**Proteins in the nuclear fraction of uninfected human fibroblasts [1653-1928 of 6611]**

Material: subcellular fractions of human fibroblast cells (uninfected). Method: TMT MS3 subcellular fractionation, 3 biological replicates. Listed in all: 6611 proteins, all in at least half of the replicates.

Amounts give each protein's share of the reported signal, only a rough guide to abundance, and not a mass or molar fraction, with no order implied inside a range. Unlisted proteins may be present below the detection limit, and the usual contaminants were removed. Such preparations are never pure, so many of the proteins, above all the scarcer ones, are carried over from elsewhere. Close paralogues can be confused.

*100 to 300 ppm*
gene name	name
AAK1	AP2-associated protein kinase 1
AATF	Protein AATF
ABCC4	ATP-binding cassette sub-family C member 4
ABCF1	ATP-binding cassette sub-family F member 1
ABHD10	Palmitoyl-protein thioesterase ABHD10, mitochondrial
ABHD12	Lysophosphatidylserine lipase ABHD12
ACACA	Acetyl-CoA carboxylase 1
ADD1	Alpha-adducin
AKAP17A	A-kinase anchor protein 17A
ALDH9A1	4-trimethylaminobutyraldehyde dehydrogenase
ANKRD17	Ankyrin repeat domain-containing protein 17
AP1G1	AP-1 complex subunit gamma-1
APOOL	MICOS complex subunit MIC27
APPL2	DCC-interacting protein 13-beta
ARGLU1	Arginine and glutamate-rich protein 1
ARHGEF12	Rho guanine nucleotide exchange factor 12
ARHGEF40	Rho guanine nucleotide exchange factor 40
ARID4B	AT-rich interactive domain-containing protein 4B
ARID5B	AT-rich interactive domain-containing protein 5B
ARIH1	E3 ubiquitin-protein ligase ARIH1
ARMCX3	Armadillo repeat-containing X-linked protein 3
ARPC5L	Actin-related protein 2/3 complex subunit 5-like protein
ATP6V1A	V-type proton ATPase catalytic subunit A
AXL	Tyrosine-protein kinase receptor UFO
BANF1	Barrier-to-autointegration factor
BASP1	Brain acid soluble protein 1
BBX	HMG box transcription factor BBX
BCAS2	Pre-mRNA-splicing factor SPF27
BRCA1	Breast cancer type 1 susceptibility protein
BRD2	Bromodomain-containing protein 2
BSG	Basigin
CANT1	Soluble calcium-activated nucleotidase 1
CAPN1	Calpain-1 catalytic subunit
CARMIL1	F-actin-uncapping protein LRRC16A
CC2D1A	Coiled-coil and C2 domain-containing protein 1A
CD248	Endosialin
CD99	CD99 antigen
CHD1L	Chromodomain-helicase-DNA-binding protein 1-like
CIC	Protein capicua homolog
CKAP2	Cytoskeleton-associated protein 2
CLPTM1	Putative lipid scramblase CLPTM1
CNTNAP1	Contactin-associated protein 1
COIL	Coilin
COL18A1	Collagen alpha-1(XVIII) chain
COPG2	Coatomer subunit gamma-2
COPS3	COP9 signalosome complex subunit 3
COX4I1	Cytochrome c oxidase subunit 4 isoform 1, mitochondrial
CRAT	Carnitine O-acetyltransferase
CSNK2B	Casein kinase II subunit beta
CTBP1	C-terminal-binding protein 1
CTDP1	RNA polymerase II subunit A C-terminal domain phosphatase
CTTNBP2NL	CTTNBP2 N-terminal-like protein
CWC15	Spliceosome-associated protein CWC15 homolog
CWC22	Pre-mRNA-splicing factor CWC22 homolog
CYC1	Cytochrome c1, heme protein, mitochondrial
DAB2IP	Disabled homolog 2-interacting protein
DAG1	Dystroglycan 1
DCAF13	DDB1- and CUL4-associated factor 13
DCTN2	Dynactin subunit 2
DDX19B	ATP-dependent RNA helicase DDX19B
DHX33	ATP-dependent RNA helicase DHX33
DNAJA1	DnaJ homolog subfamily A member 1
DNAJA2	DnaJ homolog subfamily A member 2
DNAJB1	DnaJ homolog subfamily B member 1
DNAJC9	DnaJ homolog subfamily C member 9
DNM3	Dynamin-3
DRG1	Developmentally-regulated GTP-binding protein 1
DYNLL1	Dynein light chain 1, cytoplasmic
ECH1	Delta(3,5)-Delta(2,4)-dienoyl-CoA isomerase, mitochondrial
ECM1	Extracellular matrix protein 1
EDC4	Enhancer of mRNA-decapping protein 4
EHBP1L1	EH domain-binding protein 1-like protein 1
EHMT2	Histone-lysine N-methyltransferase EHMT2
EIF2AK4	eIF-2-alpha kinase GCN2
EIF3J	Eukaryotic translation initiation factor 3 subunit J
ELMO2	Engulfment and cell motility protein 2
EPPK1	Epiplakin
ERCC2	General transcription and DNA repair factor IIH helicase subunit XPD
ERCC3	General transcription and DNA repair factor IIH helicase/translocase subunit XPB
ETFDH	Electron transfer flavoprotein-ubiquinone oxidoreductase, mitochondrial
EXOC5	Exocyst complex component 5
EXOSC2	Exosome complex component RRP4
EZH2	Histone-lysine N-methyltransferase EZH2
FAM98B	Protein FAM98B
FARSA	Phenylalanine--tRNA ligase alpha subunit
FBLN1	Fibulin-1
FCHO2	F-BAR domain only protein 2
FHOD1	FH1/FH2 domain-containing protein 1
FKBP3	Peptidyl-prolyl cis-trans isomerase FKBP3
FKBP5	Peptidyl-prolyl cis-trans isomerase FKBP5
FOXP1	Forkhead box protein P1
GABPA	GA-binding protein alpha chain
GATAD2B	Transcriptional repressor p66-beta
GATD3	Glutamine amidotransferase-like class 1 domain-containing protein 3, mitochondrial
GBF1	Golgi-specific brefeldin A-resistance guanine nucleotide exchange factor 1
GNA11	Guanine nucleotide-binding protein subunit alpha-11
GNB4	Guanine nucleotide-binding protein subunit beta-4
GNPAT	Dihydroxyacetone phosphate acyltransferase
GNS	N-acetylglucosamine-6-sulfatase
GOLGA5	Golgin subfamily A member 5
GPS1	COP9 signalosome complex subunit 1
GTF2B	Transcription initiation factor IIB
GTF2F1	General transcription factor IIF subunit 1
GTF3C3	General transcription factor 3C polypeptide 3
H6PD	GDH/6PGL endoplasmic bifunctional protein
HAT1	Histone acetyltransferase type B catalytic subunit
HCFC2	Host cell factor 2
HEATR3	HEAT repeat-containing protein 3
HGS	Hepatocyte growth factor-regulated tyrosine kinase substrate
HMGA2	High mobility group protein HMGI-C
HNRNPH2	Heterogeneous nuclear ribonucleoprotein H2
HSPA13	Heat shock 70 kDa protein 13
IDE	Insulin-degrading enzyme
IL6ST	Interleukin-6 receptor subunit beta
INTS13	Integrator complex subunit 13
IPO7	Importin-7
ITGA11	Integrin alpha-11
ITGA4	Integrin alpha-4
ITSN2	Intersectin-2
KDM2A	Lysine-specific demethylase 2A
KIF11	Kinesin-like protein KIF11
KIF14	Kinesin-like protein KIF14
KIN	DNA/RNA-binding protein KIN17
KLC1	Kinesin light chain 1
KPNA1	Importin subunit alpha-5
LACTB	Serine beta-lactamase-like protein LACTB, mitochondrial
LARP4	La-related protein 4
LDLR	Low-density lipoprotein receptor
LNPK	Endoplasmic reticulum junction formation protein lunapark
LRRC47	Leucine-rich repeat-containing protein 47
LRRC8C	Volume-regulated anion channel subunit LRRC8C
MARS1	Methionine--tRNA ligase, cytoplasmic
MBD1	Methyl-CpG-binding domain protein 1
MCCC2	Methylcrotonoyl-CoA carboxylase beta chain, mitochondrial
MED24	Mediator of RNA polymerase II transcription subunit 24
METTL3	N(6)-adenosine-methyltransferase catalytic subunit METTL3
MFAP1	Microfibrillar-associated protein 1
MFN2	Mitofusin-2
MICU1	Calcium uptake protein 1, mitochondrial
MORF4L1	Mortality factor 4-like protein 1
MPHOSPH6	M-phase phosphoprotein 6
MPHOSPH8	M-phase phosphoprotein 8
MRPL11	Large ribosomal subunit protein uL11m
MRPL24	Large ribosomal subunit protein uL24m
MRPL37	Large ribosomal subunit protein mL37
MRPS31	Small ribosomal subunit protein mS31
MRPS5	Small ribosomal subunit protein uS5m
MRPS7	Small ribosomal subunit protein uS7m
MT-CO2	Cytochrome c oxidase subunit 2
MTCL2	Microtubule cross-linking factor 2
MTOR	Serine/threonine-protein kinase mTOR
MYO1E	Unconventional myosin-Ie
MYO9B	Unconventional myosin-IXb
NACC1	Nucleus accumbens-associated protein 1
NAMPT	Nicotinamide phosphoribosyltransferase
NDC1	Nucleoporin NDC1
NDUFA10	NADH dehydrogenase [ubiquinone] 1 alpha subcomplex subunit 10, mitochondrial
NDUFA9	NADH dehydrogenase [ubiquinone] 1 alpha subcomplex subunit 9, mitochondrial
NDUFS2	NADH dehydrogenase [ubiquinone] iron-sulfur protein 2, mitochondrial
NEK7	Serine/threonine-protein kinase Nek7
NELFCD	Negative elongation factor C/D
NFAT5	Nuclear factor of activated T-cells 5
NFS1	Cysteine desulfurase
NHERF2	Na(+)/H(+) exchange regulatory cofactor NHE-RF2
NID2	Nidogen-2
NIP7	60S ribosome subunit biogenesis protein NIP7 homolog
NMNAT1	Nicotinamide/nicotinic acid mononucleotide adenylyltransferase 1
NMT1	Glycylpeptide N-tetradecanoyltransferase 1
NOL10	Nucleolar protein 10
NOL9	Polynucleotide 5'-hydroxyl-kinase NOL9
NPLOC4	Nuclear protein localization protein 4 homolog
NSRP1	Nuclear speckle splicing regulatory protein 1
NUDC	Nuclear migration protein nudC
OXCT1	Succinyl-CoA:3-ketoacid coenzyme A transferase 1, mitochondrial
PAICS	Bifunctional phosphoribosylaminoimidazole carboxylase/phosphoribosylaminoimidazole succinocarboxamide synthetase
PARP4	Protein mono-ADP-ribosyltransferase PARP4
PCYOX1	Prenylcysteine oxidase 1
PDLIM1	PDZ and LIM domain protein 1
PELP1	Proline-, glutamic acid- and leucine-rich protein 1
PHF6	PHD finger protein 6
PI4KA	Phosphatidylinositol 4-kinase alpha
PIK3C2A	Phosphatidylinositol 4-phosphate 3-kinase C2 domain-containing subunit alpha
PKD2	Polycystin-2
PLCB1	1-phosphatidylinositol 4,5-bisphosphate phosphodiesterase beta-1
PLK1	Serine/threonine-protein kinase PLK1
PNO1	RNA-binding protein PNO1
POFUT1	GDP-fucose protein O-fucosyltransferase 1
POGLUT1	Protein O-glucosyltransferase 1
POLB	DNA polymerase beta
POLE	DNA polymerase epsilon catalytic subunit A
PON2	Serum paraoxonase/arylesterase 2
PPA2	Inorganic pyrophosphatase 2, mitochondrial
PPIH	Peptidyl-prolyl cis-trans isomerase H
PPP1R12C	Protein phosphatase 1 regulatory subunit 12C
PRDX2	Peroxiredoxin-2
PRIM1	DNA primase small subunit
PRIM2	DNA primase large subunit
PSMA2	Proteasome subunit alpha type-2
PSMA3	Proteasome subunit alpha type-3
PSMB1	Proteasome subunit beta type-1
PSMD4	26S proteasome non-ATPase regulatory subunit 4
PSMD6	26S proteasome non-ATPase regulatory subunit 6
PTGES2	Prostaglandin E synthase 2
RAB11B	Ras-related protein Rab-11B
RAB11FIP5	Rab11 family-interacting protein 5
RAB14	Ras-related protein Rab-14
RAB18	Ras-related protein Rab-18
RAB34	Ras-related protein Rab-34
RAB3GAP2	Rab3 GTPase-activating protein non-catalytic subunit
RASA3	Ras GTPase-activating protein 3
RBM12B	RNA-binding protein 12B
RBM15B	Putative RNA-binding protein 15B
RCL1	RNA 3'-terminal phosphate cyclase-like protein
REPS1	RalBP1-associated Eps domain-containing protein 1
RHOT2	Mitochondrial Rho GTPase 2
RNGTT	mRNA-capping enzyme
RPA3	Replication protein A 14 kDa subunit
RPF2	Ribosome production factor 2 homolog
RPL36	Large ribosomal subunit protein eL36
RPS25	Small ribosomal subunit protein eS25
RPS26	Small ribosomal subunit protein eS26
RRAS	Ras-related protein R-Ras
RRM1	Ribonucleoside-diphosphate reductase large subunit
RRP8	Ribosomal RNA-processing protein 8
RTN3	Reticulon-3
SAR1A	Small COPII coat GTPase SAR1A
SARS1	Serine--tRNA ligase, cytoplasmic
SCCPDH	Saccharopine dehydrogenase-like oxidoreductase
SCYL1	N-terminal kinase-like protein
SDF4	45 kDa calcium-binding protein
SEL1L	Protein sel-1 homolog 1
SFSWAP	Splicing factor, suppressor of white-apricot homolog
SFXN1	Sideroflexin-1
SFXN3	Sideroflexin-3
SGO2	Shugoshin 2
SH3KBP1	SH3 domain-containing kinase-binding protein 1
SKP1	S-phase kinase-associated protein 1
SLFN11	Schlafen family member 11
SNRPC	U1 small nuclear ribonucleoprotein C
SP100	Nuclear autoantigen Sp-100
SPAG9	C-Jun-amino-terminal kinase-interacting protein 4
SPARC	SPARC
SPDL1	Protein Spindly
SRSF6	Serine/arginine-rich splicing factor 6
SSBP1	Single-stranded DNA-binding protein, mitochondrial
STK3	Serine/threonine-protein kinase 3
STT3B	Dolichyl-diphosphooligosaccharide--protein glycosyltransferase subunit STT3B
STXBP1	Syntaxin-binding protein 1
SYNJ2	Synaptojanin-2
TEX2	Testis-expressed protein 2
TFAM	Transcription factor A, mitochondrial
THBS2	Thrombospondin-2
THOC3	THO complex subunit 3
TMOD3	Tropomodulin-3
TMX1	Thioredoxin-related transmembrane protein 1
TPP2	Tripeptidyl-peptidase 2
TRIM24	Transcription intermediary factor 1-alpha
TRPV2	Transient receptor potential cation channel subfamily V member 2
TSFM	Elongation factor Ts, mitochondrial
TTF2	Transcription termination factor 2
TUT7	Terminal uridylyltransferase 7
TXNL1	Thioredoxin-like protein 1
TXNL4A	Thioredoxin-like protein 4A
UBXN4	UBX domain-containing protein 4
UNC45A	Protein unc-45 homolog A
UQCRB	Cytochrome b-c1 complex subunit 7
UQCRFS1P1	Putative cytochrome b-c1 complex subunit Rieske-like protein 1
UTP25	U3 small nucleolar RNA-associated protein 25 homolog
VCPIP1	Deubiquitinating protein VCPIP1
VPS13C	Intermembrane lipid transfer protein VPS13C
WDR74	WD repeat-containing protein 74
YBX3	Y-box-binding protein 3
ZC3H15	Zinc finger CCCH domain-containing protein 15
ZMYND11	Zinc finger MYND domain-containing protein 11
ZNF532	Zinc finger protein 532
ZRANB2	Zinc finger Ran-binding domain-containing protein 2